Macaca fascicularis HSD17B8 – 17-beta hydroxysteroid dehydrogenase 8

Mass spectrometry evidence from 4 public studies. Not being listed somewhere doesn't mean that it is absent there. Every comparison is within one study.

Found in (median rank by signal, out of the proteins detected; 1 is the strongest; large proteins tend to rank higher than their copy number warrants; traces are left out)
liver  #440 of 4300 (1 study)
sperm  #730 of 1500 (1 study)
spinal cord  #3300 of 5200 (1 study)

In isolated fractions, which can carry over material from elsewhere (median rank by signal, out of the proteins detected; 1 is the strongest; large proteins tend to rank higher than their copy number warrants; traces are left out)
cerebral cortex, synaptosomes  #970 of 7900 (1 study)